Glycine max Aspartyl aminopeptidase (LOC100781379)

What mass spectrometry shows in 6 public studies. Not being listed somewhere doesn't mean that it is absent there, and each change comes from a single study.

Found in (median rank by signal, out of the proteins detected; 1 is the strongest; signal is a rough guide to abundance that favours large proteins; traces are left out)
• root; #450 of 5500 (1 study)
• radicle; #660 of 3100 (1 study)
• leaf; #830 of 4500 (2 studies, 480 to 1200)
• seed; #820 of 3500 (1 study)
• alternative protein food; #1500 of 4300 (1 study)